**Proteins in laser-microdissected capillary regions of non-demented human cortex**

Capillary-rich regions were cut by laser microdissection from formalin-fixed, paraffin-embedded sections of cerebral cortex from non-demented human donors, then analysed by label-free DIA-PASEF mass spectrometry. Capillaries are thin, single-layered vessels embedded in the neuropil. A dissected capillary region therefore contains a good deal of the surrounding neural tissue as well as the vessel.

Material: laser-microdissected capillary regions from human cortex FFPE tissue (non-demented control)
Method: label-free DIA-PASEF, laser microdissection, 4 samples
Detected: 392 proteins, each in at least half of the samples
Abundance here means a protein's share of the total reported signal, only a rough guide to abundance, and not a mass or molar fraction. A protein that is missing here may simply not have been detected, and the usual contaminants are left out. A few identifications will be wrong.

HBB – Hemoglobin subunit beta | 240000 ppm
HBA1 – Hemoglobin subunit alpha | 170000 ppm
GFAP – Glial fibrillary acidic protein | 25000 ppm
MBP – Myelin basic protein | 16000 ppm
HBD – Hemoglobin subunit delta | 15000 ppm
PRDX2 – Peroxiredoxin-2 | 15000 ppm
UBB/UBC/RPS27A/… – Polyubiquitin-B | 15000 ppm
ACTB/ACTG1 – Actin, cytoplasmic 1 | 15000 ppm
GAPDH – Glyceraldehyde-3-phosphate dehydrogenase | 13000 ppm
TUBB – Tubulin beta chain | 13000 ppm
ATP5F1B – ATP synthase F(1) complex subunit beta, mitochondrial | 11000 ppm
DPYSL2 – Dihydropyrimidinase-related protein 2 | 11000 ppm
TPM1 – Tropomyosin alpha-1 chain | 10000 ppm
ALB – Albumin | 9400 ppm
H3-7 – Histone H3-7 | 8800 ppm
TUBA1A – Tubulin alpha-1A chain | 8500 ppm
TUBA4A – Tubulin alpha-4A chain | 8500 ppm
H2AC4/H2AC25/H2AC6 – Histone H2A type 1-B/E | 8100 ppm
NEFM – Neurofilament medium polypeptide | 7900 ppm
H4C1 – Histone H4 | 7200 ppm
CNP – 2',3'-cyclic-nucleotide 3'-phosphodiesterase | 7000 ppm
H2BC11/H2BC17/H2BC3/… – Histone H2B type 1-J | 6000 ppm
VIM – Vimentin | 5700 ppm
INA – Alpha-internexin | 5300 ppm
NEFL – Neurofilament light polypeptide | 5200 ppm
HSPA8 – Heat shock cognate 71 kDa protein | 4900 ppm
PKM – Pyruvate kinase PKM | 4900 ppm
PRDX1 – Peroxiredoxin-1 | 4600 ppm
TUBB2A – Tubulin beta-2A chain | 4200 ppm
ATP5F1A – ATP synthase F(1) complex subunit alpha, mitochondrial | 4200 ppm
ALDOA – Fructose-bisphosphate aldolase A | 4000 ppm
ATP1A1 – Sodium/potassium-transporting ATPase subunit alpha-1 | 3900 ppm
TUBB3 – Tubulin beta-3 chain | 3700 ppm
TRAP1 – Heat shock protein 75 kDa, mitochondrial | 3700 ppm
NEFH – Neurofilament heavy polypeptide | 3400 ppm
CKB – Creatine kinase B-type | 3400 ppm
ALDOC – Fructose-bisphosphate aldolase C | 3300 ppm
SLC4A1 – Band 3 anion transport protein | 3300 ppm
EEF1A2 – Elongation factor 1-alpha 2 | 3300 ppm
STXBP1 – Syntaxin-binding protein 1 | 2900 ppm
STX1B – Syntaxin-1B | 2800 ppm
CAMK2A – Calcium/calmodulin-dependent protein kinase type II subunit alpha | 2700 ppm
NFASC – Neurofascin | 2600 ppm
ENO1 – Alpha-enolase | 2400 ppm
GNAO1 – Guanine nucleotide-binding protein G(o) subunit alpha | 2400 ppm
TPI1 – Triosephosphate isomerase | 2300 ppm
TUBB4B – Tubulin beta-4B chain | 2300 ppm
YWHAE – 14-3-3 protein epsilon | 2200 ppm
CA1 – Carbonic anhydrase 1 | 2200 ppm
PGK1 – Phosphoglycerate kinase 1 | 2200 ppm
ATP1B1 – Sodium/potassium-transporting ATPase subunit beta-1 | 2100 ppm
TNR – Tenascin-R | 2100 ppm
LMNA – Prelamin-A/C | 2100 ppm
FTH1 – Ferritin heavy chain | 2100 ppm
CBR1 – Carbonyl reductase [NADPH] 1 | 2000 ppm
CRYAB – Alpha-crystallin B chain | 2000 ppm
NME1 – Nucleoside diphosphate kinase A | 2000 ppm
ATP1A2 – Sodium/potassium-transporting ATPase subunit alpha-2 | 2000 ppm
SPTBN1 – Spectrin beta chain, non-erythrocytic 1 | 1900 ppm
SYN1 – Synapsin-1 | 1900 ppm
YWHAG – 14-3-3 protein gamma | 1900 ppm
PRDX3 – Thioredoxin-dependent peroxide reductase, mitochondrial | 1900 ppm
MDH2 – Malate dehydrogenase, mitochondrial | 1900 ppm
GLUD1 – Glutamate dehydrogenase 1, mitochondrial | 1800 ppm
S100A8 – Protein S100-A8 | 1800 ppm
MYH9 – Myosin-9 | 1800 ppm
DDAH1 – N(G),N(G)-dimethylarginine dimethylaminohydrolase 1 | 1800 ppm
CA2 – Carbonic anhydrase 2 | 1700 ppm
SPTAN1 – Spectrin alpha chain, non-erythrocytic 1 | 1700 ppm
ENO2 – Gamma-enolase | 1700 ppm
CKMT1A – Creatine kinase U-type, mitochondrial | 1700 ppm
TUBB4A – Tubulin beta-4A chain | 1600 ppm, found in 3 of 4
GOT1 – Aspartate aminotransferase, cytoplasmic | 1600 ppm
SLC2A1 – Solute carrier family 2, facilitated glucose transporter member 1 | 1600 ppm
CLTC – Clathrin heavy chain 1 | 1600 ppm
COL4A1 – Collagen alpha-1(IV) chain | 1600 ppm
HSP90AA1 – Heat shock protein HSP 90-alpha | 1600 ppm
PPIA – Peptidyl-prolyl cis-trans isomerase A | 1500 ppm
THY1 – Thy-1 membrane glycoprotein | 1500 ppm
ACO2 – Aconitate hydratase, mitochondrial | 1500 ppm
APP – Amyloid-beta precursor protein | 1500 ppm, found in 2 of 4
CSTB – Cystatin-B | 1400 ppm, found in 3 of 4
H1-4/H1-3/H1-2 – Histone H1.4 | 1400 ppm
FTL – Ferritin light chain | 1400 ppm
YWHAZ – 14-3-3 protein zeta/delta | 1400 ppm
ATP6V1H – V-type proton ATPase subunit H | 1400 ppm, found in 2 of 4
CAT – Catalase | 1400 ppm
PGAM1 – Phosphoglycerate mutase 1 | 1300 ppm
MDH1 – Malate dehydrogenase, cytoplasmic | 1300 ppm
VCAN – Versican core protein | 1300 ppm
EIF4A2 – Eukaryotic initiation factor 4A-II | 1300 ppm
PLP1 – Myelin proteolipid protein | 1300 ppm
CS – Citrate synthase, mitochondrial | 1300 ppm
GDI1 – Rab GDP dissociation inhibitor alpha | 1300 ppm
ACTN4 – Alpha-actinin-4 | 1300 ppm
NDUFA13 – NADH dehydrogenase [ubiquinone] 1 alpha subcomplex subunit 13 | 1300 ppm
COL6A1 – Collagen alpha-1(VI) chain | 1300 ppm, found in 3 of 4
PPP3CA – Protein phosphatase 3 catalytic subunit alpha | 1200 ppm
PRDX6 – Peroxiredoxin-6 | 1200 ppm
COL4A2 – Collagen alpha-2(IV) chain | 1200 ppm
LAMB2 – Laminin subunit beta-2 | 1200 ppm
UQCRC1 – Cytochrome b-c1 complex subunit 1, mitochondrial | 1200 ppm
PLEC – Plectin | 1200 ppm
HSPG2 – Basement membrane-specific heparan sulfate proteoglycan core protein | 1200 ppm
COL6A3 – Collagen alpha-3(VI) chain | 1200 ppm, found in 3 of 4
UCHL1 – Ubiquitin carboxyl-terminal hydrolase isozyme L1 | 1200 ppm
IGSF8 – Immunoglobulin superfamily member 8 | 1200 ppm
ANXA2 – Annexin A2 | 1200 ppm
MAPK1 – Mitogen-activated protein kinase 1 | 1200 ppm
DNM1 – Dynamin-1 | 1200 ppm
HSP90AB1 – Heat shock protein HSP 90-beta | 1200 ppm
SPTB – Spectrin beta chain, erythrocytic | 1200 ppm
HSPA1A/HSPA1B – Heat shock 70 kDa protein 1A | 1200 ppm
LAMC1 – Laminin subunit gamma-1 | 1100 ppm
FGA – Fibrinogen alpha chain | 1100 ppm
LDHB – L-lactate dehydrogenase B chain | 1100 ppm
HADHB – Trifunctional enzyme subunit beta, mitochondrial | 1100 ppm, found in 3 of 4
ANK1 – Ankyrin-1 | 1100 ppm, found in 3 of 4
AHCYL1 – S-adenosylhomocysteine hydrolase-like protein 1 | 1100 ppm, found in 3 of 4
TUFM – Elongation factor Tu, mitochondrial | 1000 ppm
ANXA6 – Annexin A6 | 1000 ppm, found in 3 of 4
ALDH4A1 – Delta-1-pyrroline-5-carboxylate dehydrogenase, mitochondrial | 1000 ppm, found in 3 of 4
TKT – Transketolase | 1000 ppm
VCP – Transitional endoplasmic reticulum ATPase | 1000 ppm
MOG – Myelin-oligodendrocyte glycoprotein | 1000 ppm
ATP1A3 – Sodium/potassium-transporting ATPase subunit alpha-3 | 1000 ppm, found in 3 of 4
NSF – Vesicle-fusing ATPase | 1000 ppm
NPEPPS – Puromycin-sensitive aminopeptidase | 1000 ppm, found in 3 of 4
BSG – Basigin | 1000 ppm
SOD2 – Superoxide dismutase [Mn], mitochondrial | 1000 ppm
DSP – Desmoplakin | 1000 ppm
GOT2 – Aspartate aminotransferase, mitochondrial | 980 ppm
MYL6 – Myosin light polypeptide 6 | 970 ppm
HK1 – Hexokinase-1 | 950 ppm
ANXA5 – Annexin A5 | 950 ppm
GLUL – Glutamine synthetase | 950 ppm, found in 3 of 4
SLC3A2 – Amino acid transporter heavy chain SLC3A2 | 950 ppm
OMG – Oligodendrocyte-myelin glycoprotein | 950 ppm, found in 3 of 4
MT-CO2 – Cytochrome c oxidase subunit 2 | 940 ppm
HSPA9 – Stress-70 protein, mitochondrial | 930 ppm
VDAC2 – Non-selective voltage-gated ion channel VDAC2 | 930 ppm
GPI – Glucose-6-phosphate isomerase | 930 ppm, found in 3 of 4
ATP6V1B2 – V-type proton ATPase subunit B, brain isoform | 910 ppm
TPM4 – Tropomyosin alpha-4 chain | 890 ppm
SLC1A3 – Excitatory amino acid transporter 1 | 890 ppm
S100A9 – Protein S100-A9 | 880 ppm
PHB1 – Prohibitin 1 | 880 ppm
PYGB – Glycogen phosphorylase, brain form | 870 ppm
STX1A – Syntaxin-1A | 860 ppm
FGG – Fibrinogen gamma chain | 860 ppm, found in 3 of 4
HSPA5 – Endoplasmic reticulum chaperone BiP | 860 ppm
PFN1 – Profilin-1 | 850 ppm
IDH2 – Isocitrate dehydrogenase [NADP], mitochondrial | 840 ppm, found in 3 of 4
BPGM – Bisphosphoglycerate mutase | 840 ppm
NDUFS1 – NADH-ubiquinone oxidoreductase 75 kDa subunit, mitochondrial | 820 ppm
NID1 – Nidogen-1 | 820 ppm
GNB1 – Guanine nucleotide-binding protein G(I)/G(S)/G(T) subunit beta-1 | 810 ppm, found in 3 of 4
CALM1/CALM2/CALM3 – Calmodulin-1 | 810 ppm
HSPA12A – Heat shock 70 kDa protein 12A | 810 ppm
GSTO1 – Glutathione S-transferase omega-1 | 800 ppm
BASP1 – Brain acid soluble protein 1 | 800 ppm
CYC1 – Cytochrome c1, heme protein, mitochondrial | 790 ppm, found in 3 of 4
HSPE1 – 10 kDa heat shock protein, mitochondrial | 780 ppm
AP2B1 – AP-2 complex subunit beta | 780 ppm
UQCRC2 – Cytochrome b-c1 complex subunit 2, mitochondrial | 770 ppm
MAG – Myelin-associated glycoprotein | 770 ppm
PHGDH – D-3-phosphoglycerate dehydrogenase | 770 ppm
CAVIN1 – Caveolae-associated protein 1 | 740 ppm
SNCA – Alpha-synuclein | 740 ppm, found in 3 of 4
EEF1G – Elongation factor 1-gamma | 740 ppm
SH3GL2 – Endophilin-A1 | 740 ppm, found in 3 of 4
H2AZ1/H2AZ2 – Histone H2A.Z | 730 ppm, found in 2 of 4
RAB11A/RAB11B – Ras-related protein Rab-11A | 730 ppm
HAPLN2 – Hyaluronan and proteoglycan link protein 2 | 710 ppm, found in 3 of 4
HSPD1 – 60 kDa heat shock protein, mitochondrial | 710 ppm
SPTA1 – Spectrin alpha chain, erythrocytic 1 | 710 ppm, found in 3 of 4
ATP5F1D – ATP synthase F(1) complex subunit delta, mitochondrial | 700 ppm, found in 3 of 4
DCTN1 – Dynactin subunit 1 | 690 ppm, found in 3 of 4
FSCN1 – Fascin | 680 ppm
TLN1 – Talin-1 | 680 ppm
FLNA – Filamin-A | 680 ppm, found in 3 of 4
MAP1B – Microtubule-associated protein 1B | 670 ppm
NCAM1 – Neural cell adhesion molecule 1 | 660 ppm, found in 3 of 4
ATP2B2 – Plasma membrane calcium-transporting ATPase 2 | 660 ppm
VAMP2 – Vesicle-associated membrane protein 2 | 660 ppm, found in 3 of 4
LDHA – L-lactate dehydrogenase A chain | 650 ppm
TALDO1 – Transaldolase | 650 ppm
AHNAK – Neuroblast differentiation-associated protein AHNAK | 650 ppm
ACTC1 – Actin, alpha cardiac muscle 1 | 650 ppm, found in 2 of 4
EHD2 – EH domain-containing protein 2 | 630 ppm
HBG1/HBG2 – Hemoglobin subunit gamma-1 | 630 ppm, found in 3 of 4
ARG1 – Arginase-1 | 620 ppm, found in 3 of 4
TINAGL1 – Tubulointerstitial nephritis antigen-like | 620 ppm, found in 3 of 4
HSPB1 – Heat shock protein beta-1 | 610 ppm, found in 3 of 4
TPPP – Tubulin polymerization-promoting protein | 610 ppm
GANAB – Neutral alpha-glucosidase AB | 610 ppm
PGD – 6-phosphogluconate dehydrogenase, decarboxylating | 600 ppm, found in 3 of 4
CFL1 – Cofilin-1 | 600 ppm, found in 3 of 4
PDIA3 – Protein disulfide-isomerase A3 | 600 ppm, found in 3 of 4
SEPTIN2 – Septin-2 | 600 ppm
FABP5 – Fatty acid-binding protein 5 | 590 ppm
HADHA – Trifunctional enzyme subunit alpha, mitochondrial | 590 ppm, found in 3 of 4
LAMA5 – Laminin subunit alpha-5 | 580 ppm, found in 3 of 4
HNRNPU – Heterogeneous nuclear ribonucleoprotein U | 580 ppm
CNTN1 – Contactin-1 | 580 ppm, found in 3 of 4
AGRN – Agrin | 580 ppm
SNAP25 – Synaptosomal-associated protein 25 | 580 ppm, found in 2 of 4
EPB41L3 – Band 4.1-like protein 3 | 570 ppm
ATP6V0A1 – V-type proton ATPase 116 kDa subunit a 1 | 560 ppm, found in 3 of 4
UBA1 – Ubiquitin-like modifier-activating enzyme 1 | 560 ppm
DYNC1H1 – Cytoplasmic dynein 1 heavy chain 1 | 560 ppm
LGALS1 – Galectin-1 | 560 ppm
LANCL1 – Glutathione S-transferase LANCL1 | 550 ppm, found in 3 of 4
HSP90B1 – Endoplasmin | 550 ppm
FN1 – Fibronectin | 550 ppm
SIRPA – Tyrosine-protein phosphatase non-receptor type substrate 1 | 550 ppm
SIRT2 – NAD-dependent protein deacetylase sirtuin-2 | 540 ppm
COL6A2 – Collagen alpha-2(VI) chain | 540 ppm, found in 3 of 4
POTEE – POTE ankyrin domain family member E | 530 ppm, found in 3 of 4
GDI2 – Rab GDP dissociation inhibitor beta | 510 ppm
ANK2 – Ankyrin-2 | 510 ppm
PHB2 – Prohibitin-2 | 500 ppm, found in 3 of 4
SLC25A4 – ADP/ATP translocase 1 | 500 ppm
ALDH6A1 – Methylmalonate-semialdehyde/malonate-semialdehyde dehydrogenase [acylating], mitochondrial | 490 ppm, found in 3 of 4
ATP6V1A – V-type proton ATPase catalytic subunit A | 490 ppm
CTSB – Cathepsin B | 480 ppm, found in 3 of 4
CYCS – Cytochrome c | 480 ppm
COL1A2 – Collagen alpha-2(I) chain | 470 ppm, found in 3 of 4
PCMT1 – Protein-L-isoaspartate(D-aspartate) O-methyltransferase | 470 ppm, found in 3 of 4
ATP5PO – ATP synthase peripheral stalk subunit OSCP, mitochondrial | 470 ppm
PEBP1 – Phosphatidylethanolamine-binding protein 1 | 460 ppm
QDPR – Dihydropteridine reductase | 460 ppm
GNAI2 – Guanine nucleotide-binding protein G(i) subunit alpha-2 | 460 ppm, found in 2 of 4
HSPA12B – Heat shock 70 kDa protein 12B | 460 ppm, found in 3 of 4
ADD1 – Alpha-adducin | 460 ppm
PDHA1 – Pyruvate dehydrogenase E1 component subunit alpha, somatic form, mitochondrial | 450 ppm, found in 3 of 4
DLST – Dihydrolipoyllysine-residue succinyltransferase component of 2-oxoglutarate dehydrogenase complex, mitochondrial | 450 ppm
PFKP – ATP-dependent 6-phosphofructokinase, platelet type | 450 ppm, found in 3 of 4
HNRNPH1/HNRNPH2 – Heterogeneous nuclear ribonucleoprotein H | 440 ppm, found in 3 of 4
PRPSAP2 – Phosphoribosyl pyrophosphate synthase-associated protein 2 | 440 ppm, found in 3 of 4
VCL – Vinculin | 430 ppm, found in 3 of 4
ALDH9A1 – 4-trimethylaminobutyraldehyde dehydrogenase | 430 ppm
ALDH7A1 – Alpha-aminoadipic semialdehyde dehydrogenase | 430 ppm
CCT6A – T-complex protein 1 subunit zeta | 430 ppm, found in 3 of 4
ABAT – 4-aminobutyrate aminotransferase, mitochondrial | 420 ppm, found in 3 of 4
PFKM – ATP-dependent 6-phosphofructokinase, muscle type | 420 ppm
SRI – Sorcin | 420 ppm
PYGM – Glycogen phosphorylase, muscle form | 410 ppm, found in 3 of 4
MYH11 – Myosin-11 | 410 ppm, found in 2 of 4
RAB3A – Ras-related protein Rab-3A | 410 ppm, found in 3 of 4
CCT2 – T-complex protein 1 subunit beta | 410 ppm, found in 3 of 4
CAPN1 – Calpain-1 catalytic subunit | 410 ppm, found in 3 of 4
SELENBP1 – Methanethiol oxidase | 410 ppm
GSN – Gelsolin | 400 ppm, found in 3 of 4
EEF1A1/EEF1A1P5 – Elongation factor 1-alpha 1 | 400 ppm
CNDP2 – Cytosolic non-specific dipeptidase | 390 ppm, found in 3 of 4
BLVRB – Flavin reductase (NADPH) | 390 ppm, found in 2 of 4
CTSD – Cathepsin D | 390 ppm, found in 3 of 4
EEF2 – Elongation factor 2 | 390 ppm, found in 3 of 4
RDX – Radixin | 390 ppm, found in 3 of 4
L1CAM – Neural cell adhesion molecule L1 | 390 ppm
SLC25A12 – Electrogenic aspartate/glutamate antiporter SLC25A12, mitochondrial | 390 ppm
ATP5PB – ATP synthase peripheral stalk subunit b, mitochondrial | 380 ppm, found in 2 of 4
IGHA1 – Immunoglobulin heavy constant alpha 1 | 380 ppm, found in 2 of 4
MYLK – Myosin light chain kinase, smooth muscle | 380 ppm, found in 3 of 4
ETFB – Electron transfer flavoprotein subunit beta | 370 ppm, found in 3 of 4
NID2 – Nidogen-2 | 370 ppm, found in 3 of 4
HSPA2 – Heat shock-related 70 kDa protein 2 | 370 ppm, found in 3 of 4
RAB7A – Ras-related protein Rab-7a | 360 ppm
ALDH2 – Aldehyde dehydrogenase, mitochondrial | 350 ppm, found in 3 of 4
TCP1 – T-complex protein 1 subunit alpha | 350 ppm, found in 3 of 4
TXN – Thioredoxin | 350 ppm, found in 2 of 4
CRYM – Ketimine reductase mu-crystallin | 340 ppm, found in 2 of 4
HNRNPK – Heterogeneous nuclear ribonucleoprotein K | 340 ppm
SNCG – Gamma-synuclein | 340 ppm, found in 3 of 4
GPM6A – Neuronal membrane glycoprotein M6-a | 330 ppm, found in 3 of 4
ALDH1L1 – Cytosolic 10-formyltetrahydrofolate dehydrogenase | 330 ppm, found in 3 of 4
S100B – Protein S100-B | 330 ppm, found in 3 of 4
BLMH – Bleomycin hydrolase | 330 ppm, found in 3 of 4
ANXA1 – Annexin A1 | 330 ppm
ABHD14B – Putative protein-lysine deacylase ABHD14B | 330 ppm, found in 3 of 4
CRMP1 – Dihydropyrimidinase-related protein 1 | 310 ppm, found in 3 of 4
MAP1A – Microtubule-associated protein 1A | 310 ppm, found in 2 of 4
G6PD – Glucose-6-phosphate 1-dehydrogenase | 300 ppm, found in 3 of 4
RPN1 – Dolichyl-diphosphooligosaccharide--protein glycosyltransferase subunit 1 | 300 ppm, found in 3 of 4
AMPH – Amphiphysin | 300 ppm, found in 2 of 4
UQCRFS1 – Cytochrome b-c1 complex subunit Rieske, mitochondrial | 290 ppm, found in 2 of 4
AP2M1 – AP-2 complex subunit mu | 290 ppm
SLC1A2 – Excitatory amino acid transporter 2 | 290 ppm, found in 3 of 4
YWHAH – 14-3-3 protein eta | 290 ppm, found in 3 of 4
MAPT – Microtubule-associated protein tau | 280 ppm, found in 2 of 4
AHCY – Adenosylhomocysteinase | 280 ppm, found in 2 of 4
CNTN2 – Contactin-2 | 280 ppm, found in 3 of 4
RAB10 – Ras-related protein Rab-10 | 270 ppm
ACOT7 – Cytosolic acyl coenzyme A thioester hydrolase | 270 ppm, found in 3 of 4
CCT8 – T-complex protein 1 subunit theta | 270 ppm, found in 3 of 4
KBTBD11 – Kelch repeat and BTB domain-containing protein 11 | 270 ppm
ATP6V1D – V-type proton ATPase subunit D | 270 ppm, found in 3 of 4
IGHG1 – Immunoglobulin heavy constant gamma 1 | 270 ppm, found in 2 of 4
AZGP1 – Zinc-alpha-2-glycoprotein | 260 ppm, found in 2 of 4
NNT – NAD(P) transhydrogenase, mitochondrial | 260 ppm, found in 2 of 4
VAMP1 – Vesicle-associated membrane protein 1 | 260 ppm, found in 3 of 4
ANXA7 – Annexin A7 | 260 ppm, found in 3 of 4
FABP7 – Fatty acid-binding protein, brain | 260 ppm, found in 2 of 4
A2M – Alpha-2-macroglobulin | 250 ppm, found in 2 of 4
SH3GLB2 – Endophilin-B2 | 250 ppm
CLU – Clusterin | 240 ppm, found in 2 of 4
AK1 – Adenylate kinase isoenzyme 1 | 240 ppm, found in 3 of 4
CAPZA2 – F-actin-capping protein subunit alpha-2 | 240 ppm, found in 2 of 4
MIF – Macrophage migration inhibitory factor | 230 ppm, found in 2 of 4
LMNB2 – Lamin-B2 | 230 ppm, found in 2 of 4
MAOB – Amine oxidase [flavin-containing] B | 230 ppm, found in 2 of 4
COL18A1 – Collagen alpha-1(XVIII) chain | 230 ppm, found in 2 of 4
SFXN3 – Sideroflexin-3 | 230 ppm, found in 3 of 4
DLAT – Dihydrolipoyllysine-residue acetyltransferase component of pyruvate dehydrogenase complex, mitochondrial | 230 ppm, found in 3 of 4
STMN1 – Stathmin | 220 ppm, found in 2 of 4
STOM – Stomatin | 220 ppm, found in 3 of 4
SNCB – Beta-synuclein | 220 ppm, found in 2 of 4
COX4I1 – Cytochrome c oxidase subunit 4 isoform 1, mitochondrial | 220 ppm, found in 2 of 4
CTBP1 – C-terminal-binding protein 1 | 220 ppm, found in 2 of 4
PTPRZ1 – Receptor-type tyrosine-protein phosphatase zeta | 210 ppm, found in 2 of 4
CYB5R3 – NADH-cytochrome b5 reductase 3 | 210 ppm, found in 2 of 4
WDR1 – WD repeat-containing protein 1 | 210 ppm, found in 2 of 4
APOE – Apolipoprotein E | 210 ppm, found in 2 of 4
PC – Pyruvate carboxylase, mitochondrial | 210 ppm, found in 3 of 4
HNRNPA2B1 – Heterogeneous nuclear ribonucleoproteins A2/B1 | 210 ppm, found in 2 of 4
CCT5 – T-complex protein 1 subunit epsilon | 200 ppm, found in 2 of 4
ACAT1 – Acetyl-CoA acetyltransferase, mitochondrial | 200 ppm, found in 2 of 4
CNTNAP1 – Contactin-associated protein 1 | 200 ppm, found in 2 of 4
GNB2 – Guanine nucleotide-binding protein G(I)/G(S)/G(T) subunit beta-2 | 200 ppm, found in 2 of 4
RNH1 – Ribonuclease inhibitor | 200 ppm, found in 2 of 4
PDIA6 – Protein disulfide-isomerase A6 | 190 ppm, found in 2 of 4
HPCAL1/NCALD/HPCA – Hippocalcin-like protein 1 | 190 ppm, found in 2 of 4
SERPINA1 – Alpha-1-antitrypsin | 190 ppm, found in 2 of 4
PARK7 – Parkinson disease protein 7 | 180 ppm, found in 2 of 4
BCAN – Brevican core protein | 180 ppm, found in 2 of 4
CADM4 – Cell adhesion molecule 4 | 180 ppm, found in 2 of 4
EPHX1 – Epoxide hydrolase 1 | 180 ppm, found in 2 of 4
RTN4 – Reticulon-4 | 180 ppm, found in 2 of 4
GSTP1 – Glutathione S-transferase P | 170 ppm, found in 2 of 4
NAP1L4 – Nucleosome assembly protein 1-like 4 | 170 ppm, found in 2 of 4
KPNB1 – Importin subunit beta-1 | 170 ppm, found in 2 of 4
LGALS3 – Galectin-3 | 170 ppm, found in 2 of 4
PPP2R1A – Serine/threonine-protein phosphatase 2A 65 kDa regulatory subunit A alpha isoform | 160 ppm, found in 2 of 4
CEND1 – Cell cycle exit and neuronal differentiation protein 1 | 160 ppm, found in 3 of 4
GLS – Glutaminase kidney isoform, mitochondrial | 160 ppm, found in 2 of 4
SERPINB6 – Serpin B6 | 160 ppm, found in 3 of 4
AP2S1 – AP-2 complex subunit sigma | 160 ppm, found in 2 of 4
PADI2 – Protein-arginine deiminase type-2 | 160 ppm, found in 2 of 4
DLG4 – Disks large homolog 4 | 160 ppm, found in 2 of 4
FLNB – Filamin-B | 160 ppm, found in 2 of 4
ATP2B1 – Plasma membrane calcium-transporting ATPase 1 | 150 ppm, found in 2 of 4
ALDH5A1 – Succinate-semialdehyde dehydrogenase, mitochondrial | 150 ppm, found in 2 of 4
USP5 – Ubiquitin carboxyl-terminal hydrolase 5 | 150 ppm, found in 3 of 4
IDH3A – Isocitrate dehydrogenase [NAD] subunit alpha, mitochondrial | 150 ppm, found in 2 of 4
ARHGDIA – Rho GDP-dissociation inhibitor 1 | 150 ppm, found in 2 of 4
PEA15 – Astrocytic phosphoprotein PEA-15 | 150 ppm, found in 2 of 4
AP2A1 – AP-2 complex subunit alpha-1 | 150 ppm, found in 2 of 4
FH – Fumarate hydratase, mitochondrial | 150 ppm, found in 2 of 4
PGLS – 6-phosphogluconolactonase | 140 ppm, found in 2 of 4
SEPTIN7 – Septin-7 | 140 ppm, found in 2 of 4
PDXK – Pyridoxal kinase | 140 ppm, found in 2 of 4
GNAI1 – Guanine nucleotide-binding protein G(i) subunit alpha-1 | 140 ppm, found in 2 of 4
CYFIP2 – Cytoplasmic FMR1-interacting protein 2 | 140 ppm, found in 2 of 4
ESD – S-formylglutathione hydrolase | 140 ppm, found in 2 of 4
LGALS7 – Galectin-7 | 140 ppm, found in 2 of 4
ITGA7 – Integrin alpha-7 | 130 ppm, found in 2 of 4
ALDH1A1 – Aldehyde dehydrogenase 1A1 | 130 ppm, found in 2 of 4
UTRN – Utrophin | 130 ppm, found in 2 of 4
UGP2 – UTP--glucose-1-phosphate uridylyltransferase | 130 ppm, found in 2 of 4
DNM1L – Dynamin-1-like protein | 130 ppm, found in 2 of 4
DCTN2 – Dynactin subunit 2 | 120 ppm, found in 2 of 4
C3 – Complement C3 | 120 ppm, found in 2 of 4
ATP5F1C – ATP synthase F(1) complex subunit gamma, mitochondrial | 110 ppm, found in 2 of 4
PSMD6 – 26S proteasome non-ATPase regulatory subunit 6 | 110 ppm, found in 2 of 4
MACROH2A1 – Core histone macro-H2A.1 | 110 ppm, found in 2 of 4
ABR – Active breakpoint cluster region-related protein | 110 ppm, found in 2 of 4
PABPC1 – Polyadenylate-binding protein 1 | 110 ppm, found in 2 of 4
NDUFV2 – NADH dehydrogenase [ubiquinone] flavoprotein 2, mitochondrial | 100 ppm, found in 2 of 4
RPL7 – Large ribosomal subunit protein uL30 | 100 ppm, found in 2 of 4
SEPTIN8 – Septin-8 | 100 ppm, found in 2 of 4
DNM3 – Dynamin-3 | 99 ppm, found in 2 of 4
NDUFS3 – NADH dehydrogenase [ubiquinone] iron-sulfur protein 3, mitochondrial | 98 ppm, found in 2 of 4
HSPB6 – Heat shock protein beta-6 | 98 ppm, found in 2 of 4
DDX39A/DDX39B – ATP-dependent RNA helicase DDX39A | 96 ppm, found in 2 of 4
NCDN – Neurochondrin | 96 ppm, found in 2 of 4
PRDX5 – Peroxiredoxin-5, mitochondrial | 92 ppm, found in 2 of 4
AKAP12 – A-kinase anchor protein 12 | 78 ppm, found in 2 of 4
CAP2 – Adenylyl cyclase-associated protein 2 | 75 ppm, found in 2 of 4
COX6C – Cytochrome c oxidase subunit 6C | 74 ppm, found in 2 of 4
AKR1A1 – Aldo-keto reductase family 1 member A1 | 72 ppm, found in 2 of 4
MVP – Major vault protein | 64 ppm, found in 2 of 4

Hemoglobin dominates the top, consistent with red cells trapped in the capillaries. The endothelial glucose transporter GLUT1 is present. Neuronal and glial proteins such as neurofilaments, CaMKII alpha, syntaxin-1B, GFAP and myelin basic protein are prominent, showing how much neuropil comes with each capillary.